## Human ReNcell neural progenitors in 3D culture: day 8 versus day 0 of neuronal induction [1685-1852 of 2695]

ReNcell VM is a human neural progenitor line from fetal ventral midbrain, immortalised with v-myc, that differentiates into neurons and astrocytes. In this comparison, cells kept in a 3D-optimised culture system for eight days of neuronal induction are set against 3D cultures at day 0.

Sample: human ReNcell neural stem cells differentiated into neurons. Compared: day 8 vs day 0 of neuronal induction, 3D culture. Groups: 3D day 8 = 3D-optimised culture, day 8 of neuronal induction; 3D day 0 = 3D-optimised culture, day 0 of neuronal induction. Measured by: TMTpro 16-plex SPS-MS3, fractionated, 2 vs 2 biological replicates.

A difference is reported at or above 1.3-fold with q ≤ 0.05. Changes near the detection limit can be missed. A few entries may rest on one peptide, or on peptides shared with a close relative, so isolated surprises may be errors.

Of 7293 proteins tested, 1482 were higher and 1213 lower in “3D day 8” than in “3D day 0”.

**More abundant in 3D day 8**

| gene name | accession | description | fold | q |
| --- | --- | --- | --- | --- |
| MTM1 | Q13496 | Myotubularin | 1.6× | 0.02 |
| MEGF9 | Q9H1U4 | Multiple epidermal growth factor-like domains protein 9 | 1.6× | 0.05 |
| IFFO1 | Q0D2I5 | Non-homologous end joining factor IFFO1 | 1.6× | 0.02 |
| CKB | P12277 | Creatine kinase B-type | 1.6× | 0.04 |
| FZD7 | O75084 | Frizzled-7 | 1.6× | 0.02 |
| PIGT | Q969N2 | GPI-anchor transamidase component PIGT | 1.6× | 0.01 |
| GXYLT1 | Q4G148 | Glucoside xylosyltransferase 1 | 1.6× | 0.05 |
| EVI5L | Q96CN4 | EVI5-like protein | 1.6× | 0.02 |
| GALNS | P34059 | N-acetylgalactosamine-6-sulfatase | 1.6× | 0.02 |
| MAN2C1 | Q9NTJ4 | Alpha-mannosidase 2C1 | 1.6× | 0.03 |
| STIM1 | Q13586 | Stromal interaction molecule 1 | 1.6× | 0.01 |
| RMDN3 | Q96TC7 | Regulator of microtubule dynamics protein 3 | 1.6× | 0.01 |
| FER | P16591 | Tyrosine-protein kinase Fer | 1.6× | 0.01 |
| CRB2 | Q5IJ48 | Protein crumbs homolog 2 | 1.6× | 0.03 |
| GSN | P06396 | Gelsolin | 1.6× | 0.01 |
| CORO2B | Q9UQ03 | Coronin-2B | 1.6× | 0.02 |
| MAP1LC3B | Q9GZQ8 | Microtubule-associated protein 1 light chain 3 beta | 1.6× | 0.03 |
| ALG9 | Q9H6U8 | Alpha-1,2-mannosyltransferase ALG9 | 1.6× | 0.02 |
| ANO6 | Q4KMQ2 | Anoctamin-6 | 1.6× | 0.01 |
| SRSF12 | Q8WXF0 | Serine/arginine-rich splicing factor 12 | 1.6× | 0.02 |
| SQOR | Q9Y6N5 | Sulfide:quinone oxidoreductase, mitochondrial | 1.6× | 0.01 |
| RAB18 | Q9NP72 | Ras-related protein Rab-18 | 1.6× | 0.01 |
| MAPRE3 | Q9UPY8 | Microtubule-associated protein RP/EB family member 3 | 1.6× | 0.02 |
| DENND6A | Q8IWF6 | Protein DENND6A | 1.6× | 0.01 |
| PIP4K2B | P78356 | Phosphatidylinositol 5-phosphate 4-kinase type-2 beta | 1.6× | 0.01 |
| LNPK | Q9C0E8 | Endoplasmic reticulum junction formation protein lunapark | 1.6× | 0.01 |
| EXOC1 | Q9NV70 | Exocyst complex component 1 | 1.6× | 0.01 |
| SNX8 | Q9Y5X2 | Sorting nexin-8 | 1.6× | 0.01 |
| SORCS2 | Q96PQ0 | VPS10 domain-containing receptor SorCS2 | 1.6× | 0.01 |
| CPNE2 | Q96FN4 | Copine-2 | 1.6× | 0.02 |
| DEPTOR | Q8TB45 | DEP domain-containing mTOR-interacting protein | 1.6× | 0.04 |
| IFIH1 | Q9BYX4 | Interferon-induced helicase C domain-containing protein 1 | 1.6× | 0.02 |
| PTPMT1 | Q8WUK0 | Phosphatidylglycerophosphatase and protein-tyrosine phosphatase 1 | 1.6× | 0.02 |
| ITFG1 | Q8TB96 | T-cell immunomodulatory protein | 1.6× | 0.01 |
| SLC9A6 | Q92581 | Sodium/hydrogen exchanger 6 | 1.6× | 0.03 |
| MAP2K5 | Q13163 | Dual specificity mitogen-activated protein kinase kinase 5 | 1.6× | 0.02 |
| HSD17B8 | Q92506 | (3R)-3-hydroxyacyl-CoA dehydrogenase | 1.6× | 0.02 |
| CFI | P05156 | Complement factor I | 1.6× | 0.01 |
| HLA-C | P10321 | HLA class I histocompatibility antigen, C alpha chain | 1.6× | 0.01 |
| MEGF8 | Q7Z7M0 | Multiple epidermal growth factor-like domains protein 8 | 1.6× | 0.03 |
| AGO3 | Q9H9G7 | Protein argonaute-3 | 1.6× | 0.01 |
| MTHFD2L | Q9H903 | Bifunctional methylenetetrahydrofolate dehydrogenase/cyclohydrolase 2, mitochondrial | 1.6× | 0.02 |
| CD59 | P13987 | CD59 glycoprotein | 1.6× | 0.03 |
| SZT2 | Q5T011 | KICSTOR complex protein SZT2 | 1.6× | 0.01 |
| MEST | Q5EB52 | Mesoderm-specific transcript homolog protein | 1.6× | 0.02 |
| VPS13D | Q5THJ4 | Intermembrane lipid transfer protein VPS13D | 1.6× | 0.03 |
| ANKRD16 | Q6P6B7 | Ankyrin repeat domain-containing protein 16 | 1.6× | 0.03 |
| GYS2 | P54840 | Glycogen [starch] synthase, liver | 1.6× | 0.02 |
| BDH1 | Q02338 | D-beta-hydroxybutyrate dehydrogenase, mitochondrial | 1.6× | 0.04 |
| RPTOR | Q8N122 | Regulatory-associated protein of mTOR | 1.6× | 0.02 |
| MAP2K6 | P52564 | Dual specificity mitogen-activated protein kinase kinase 6 | 1.6× | 0.01 |
| APMAP | Q9HDC9 | Adipocyte plasma membrane-associated protein | 1.6× | 0.02 |
| RAB31 | Q13636 | Ras-related protein Rab-31 | 1.6× | 0.02 |
| EFCAB7 | A8K855 | EF-hand calcium-binding domain-containing protein 7 | 1.6× | 0.02 |
| ETFB | P38117 | Electron transfer flavoprotein subunit beta | 1.6× | 0.01 |
| MECP2 | P51608 | Methyl-CpG-binding protein 2 | 1.6× | 0.03 |
| PIGK | Q92643 | GPI-anchor transamidase | 1.6× | 0.02 |
| GPRC5B | Q9NZH0 | G-protein coupled receptor family C group 5 member B | 1.6× | 0.01 |
| IQCB1 | Q15051 | IQ calmodulin-binding motif-containing protein 1 | 1.6× | 0.02 |
| SLC35B1 | P78383 | Solute carrier family 35 member B1 | 1.6× | 0.02 |
| RGS6 | P49758 | Regulator of G-protein signaling 6 | 1.6× | 0.02 |
| HEXB | P07686 | Beta-hexosaminidase subunit beta | 1.6× | 0.02 |
| LYRM1 | O43325 | LYR motif-containing protein 1 | 1.6× | 0.02 |
| ITGAV | P06756 | Integrin alpha-V | 1.6× | 0.02 |
| DHRSX | Q8N5I4 | Polyprenol dehydrogenase | 1.6× | 0.03 |
| ABHD10 | Q9NUJ1 | Palmitoyl-protein thioesterase ABHD10, mitochondrial | 1.6× | 0.02 |
| CPNE4 | Q96A23 | Copine-4 | 1.6× | 0.04 |
| PDXK | O00764 | Pyridoxal kinase | 1.6× | 0.02 |
| ERMP1 | Q7Z2K6 | Endoplasmic reticulum metallopeptidase 1 | 1.6× | 0.02 |
| SYNJ1 | O43426 | Synaptojanin-1 | 1.6× | 0.05 |
| ARVCF | O00192 | Splicing regulator ARVCF | 1.6× | 0.02 |
| BCAP29 | Q9UHQ4 | B-cell receptor-associated protein 29 | 1.6× | 0.01 |
| CERS4 | Q9HA82 | Ceramide synthase 4 | 1.6× | 0.02 |
| RBM20 | Q5T481 | RNA-binding protein 20 | 1.6× | 0.03 |
| RAB3IP | Q96QF0 | Rab-3A-interacting protein | 1.6× | 0.01 |
| PFKL | P17858 | ATP-dependent 6-phosphofructokinase, liver type | 1.6× | 0.01 |
| SALL2 | Q9Y467 | Sal-like protein 2 | 1.6× | 0.01 |
| TOM1 | O60784 | Target of Myb1 membrane trafficking protein | 1.6× | 0.03 |
| TARS3 | A2RTX5 | Threonine--tRNA ligase 2, cytoplasmic | 1.6× | 0.01 |
| MAP2 | P11137 | Microtubule-associated protein 2 | 1.6× | 0.04 |
| UTRN | P46939 | Utrophin | 1.6× | 0.01 |
| ITPR2 | Q14571 | Inositol 1,4,5-trisphosphate-gated calcium channel ITPR2 | 1.6× | 0.01 |
| PGS1 | Q32NB8 | CDP-diacylglycerol--glycerol-3-phosphate 3-phosphatidyltransferase, mitochondrial | 1.6× | 0.04 |
| SEMA4B | Q9NPR2 | Semaphorin-4B | 1.6× | 0.01 |

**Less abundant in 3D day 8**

| gene name | protein id | name | fold | q |
| --- | --- | --- | --- | --- |
| DDX47 | Q9H0S4 | Probable ATP-dependent RNA helicase DDX47 | 1.5× | 0.02 |
| PTN | P21246 | Pleiotrophin | 1.5× | 0.05 |
| DIMT1 | Q9UNQ2 | Dimethyladenosine transferase | 1.5× | 0.02 |
| TIMM50 | Q3ZCQ8 | Mitochondrial import inner membrane translocase subunit TIM50 | 1.5× | 0.04 |
| PNKP | Q96T60 | Bifunctional polynucleotide phosphatase/kinase | 1.5× | 0.02 |
| DPF2 | Q92785 | Zinc finger protein ubi-d4 | 1.5× | 0.02 |
| ENO1 | P06733 | Alpha-enolase | 1.5× | 0.02 |
| DNTTIP1 | Q9H147 | Deoxynucleotidyltransferase terminal-interacting protein 1 | 1.5× | 0.02 |
| PRKACA | P17612 | cAMP-dependent protein kinase catalytic subunit alpha | 1.5× | 0.02 |
| DDT | P30046 | D-dopachrome decarboxylase | 1.5× | 0.02 |
| FAM117B | Q6P1L5 | Protein FAM117B | 1.5× | 0.04 |
| TRIM24 | O15164 | Transcription intermediary factor 1-alpha | 1.5× | 0.02 |
| UTP18 | Q9Y5J1 | U3 small nucleolar RNA-associated protein 18 homolog | 1.5× | 0.02 |
| CCDC6 | Q16204 | Coiled-coil domain-containing protein 6 | 1.5× | 0.02 |
| UFM1 | P61960 | Ubiquitin-fold modifier 1 | 1.5× | 0.02 |
| TXNRD1 | Q16881 | Thioredoxin reductase 1, cytoplasmic | 1.5× | 0.02 |
| APP | P05067 | Amyloid-beta precursor protein | 1.5× | 0.02 |
| NSA2 | O95478 | Ribosome biogenesis protein NSA2 homolog | 1.5× | 0.02 |
| CBX5 | P45973 | Chromobox protein homolog 5 | 1.5× | 0.02 |
| TONSL | Q96HA7 | Tonsoku-like protein | 1.5× | 0.02 |
| PUS1 | Q9Y606 | Pseudouridylate synthase 1 homolog | 1.5× | 0.03 |
| MEAF6 | Q9HAF1 | Chromatin modification-related protein MEAF6 | 1.5× | 0.02 |
| LGALS3 | P17931 | Galectin-3 | 1.5× | 0.02 |
| DNMBP | Q6XZF7 | Dynamin-binding protein | 1.5× | 0.03 |
| UBE2M | P61081 | NEDD8-conjugating enzyme Ubc12 | 1.5× | 0.01 |
| RPS10 | P46783 | Small ribosomal subunit protein eS10 | 1.5× | 0.02 |
| FASN | P49327 | Fatty acid synthase | 1.5× | 0.03 |
| PDCD11 | Q14690 | Protein RRP5 homolog | 1.5× | 0.02 |
| SHROOM2 | Q13796 | Protein Shroom2 | 1.5× | 0.03 |
| FKBP4 | Q02790 | Peptidyl-prolyl cis-trans isomerase FKBP4 | 1.5× | 0.02 |
| GRAMD1C | Q8IYS0 | Protein Aster-C | 1.5× | 0.01 |
| EIF3L | Q9Y262 | Eukaryotic translation initiation factor 3 subunit L | 1.4× | 0.01 |
| TWF2 | Q6IBS0 | Twinfilin-2 | 1.4× | 0.01 |
| FDX1 | P10109 | Adrenodoxin, mitochondrial | 1.4× | 0.02 |
| MRE11 | P49959 | Double-strand break repair protein MRE11 | 1.4× | 0.02 |
| RCOR1 | Q9UKL0 | REST corepressor 1 | 1.4× | 0.02 |
| DNAJC7 | Q99615 | DnaJ homolog subfamily C member 7 | 1.4× | 0.02 |
| MED26 | O95402 | Mediator of RNA polymerase II transcription subunit 26 | 1.4× | 0.02 |
| PAF1 | Q8N7H5 | RNA polymerase II-associated factor 1 homolog | 1.4× | 0.01 |
| GIGYF2 | Q6Y7W6 | GRB10-interacting GYF protein 2 | 1.4× | 0.02 |
| CNN3 | Q15417 | Calponin-3 | 1.4× | 0.03 |
| GLA | P06280 | Alpha-galactosidase A | 1.4× | 0.01 |
| PLXNB3 | Q9ULL4 | Plexin-B3 | 1.4× | 0.02 |
| MRPS11 | P82912 | Small ribosomal subunit protein uS11m | 1.4× | 0.02 |
| SLC4A1AP | Q9BWU0 | Kanadaptin | 1.4× | 0.02 |
| FASTKD5 | Q7L8L6 | FAST kinase domain-containing protein 5, mitochondrial | 1.4× | 0.02 |
| RPLP1 | P05386 | Large ribosomal subunit protein P1 | 1.4× | 0.04 |
| TXLNG | Q9NUQ3 | Gamma-taxilin | 1.4× | 0.02 |
| H1-3 | P16402 | Histone H1.3 | 1.4× | 0.05 |
| UTP15 | Q8TED0 | U3 small nucleolar RNA-associated protein 15 homolog | 1.4× | 0.02 |
| HSP90AB4P | Q58FF6 | Putative heat shock protein HSP 90-beta 4 | 1.4× | 0.02 |
| CCDC124 | Q96CT7 | Coiled-coil domain-containing protein 124 | 1.4× | 0.04 |
| MAP3K4 | Q9Y6R4 | Mitogen-activated protein kinase kinase kinase 4 | 1.4× | 0.03 |
| FLNB | O75369 | Filamin-B | 1.4× | 0.02 |
| P4HTM | Q9NXG6 | Transmembrane prolyl 4-hydroxylase | 1.4× | 0.04 |
| CHMP4A | Q9BY43 | Charged multivesicular body protein 4a | 1.4× | 0.03 |
| SQSTM1 | Q13501 | Sequestosome-1 | 1.4× | 0.02 |
| RBM8A | Q9Y5S9 | RNA-binding protein 8A | 1.4× | 0.02 |
| UPP1 | Q16831 | Uridine phosphorylase 1 | 1.4× | 0.02 |
| SEC24D | O94855 | Protein transport protein Sec24D | 1.4× | 0.03 |
| IPO5 | O00410 | Importin-5 | 1.4× | 0.02 |
| STK10 | O94804 | Serine/threonine-protein kinase 10 | 1.4× | 0.02 |
| GLO1 | Q04760 | Lactoylglutathione lyase | 1.4× | 0.03 |
| NOL11 | Q9H8H0 | Nucleolar protein 11 | 1.4× | 0.02 |
| NDUFS6 | O75380 | NADH dehydrogenase [ubiquinone] iron-sulfur protein 6, mitochondrial | 1.4× | 0.02 |
| PACSIN2 | Q9UNF0 | Protein kinase C and casein kinase substrate in neurons protein 2 | 1.4× | 0.02 |
| RBM17 | Q96I25 | Splicing factor 45 | 1.4× | 0.02 |
| LDHB | P07195 | L-lactate dehydrogenase B chain | 1.4× | 0.02 |
| TRABD | Q9H4I3 | TraB domain-containing protein | 1.4× | 0.02 |
| EML3 | Q32P44 | Echinoderm microtubule-associated protein-like 3 | 1.4× | 0.02 |
| SH3BP1 | Q9Y3L3 | SH3 domain-binding protein 1 | 1.4× | 0.02 |
| ARCN1 | P48444 | Coatomer subunit delta | 1.4× | 0.02 |
| RBM5 | P52756 | RNA-binding protein 5 | 1.4× | 0.04 |
| CDC37 | Q16543 | Hsp90 co-chaperone Cdc37 | 1.4× | 0.03 |
| PHF10 | Q8WUB8 | PHD finger protein 10 | 1.4× | 0.03 |
| AAGAB | Q6PD74 | Alpha- and gamma-adaptin-binding protein p34 | 1.4× | 0.02 |
| NDUFAF3 | Q9BU61 | NADH dehydrogenase [ubiquinone] 1 alpha subcomplex assembly factor 3 | 1.4× | 0.02 |
| PM20D2 | Q8IYS1 | Xaa-Arg dipeptidase | 1.4× | 0.02 |
| ASF1A | Q9Y294 | Histone chaperone ASF1A | 1.4× | 0.03 |
| SF3B3 | Q15393 | Splicing factor 3B subunit 3 | 1.4× | 0.02 |
| GRPEL1 | Q9HAV7 | GrpE protein homolog 1, mitochondrial | 1.4× | 0.02 |
| BMS1 | Q14692 | Ribosome biogenesis protein BMS1 homolog | 1.4× | 0.01 |
| TFRC | P02786 | Transferrin receptor protein 1 | 1.4× | 0.05 |
| TIMM23 | O14925 | Mitochondrial import inner membrane translocase subunit Tim23 | 1.4× | 0.04 |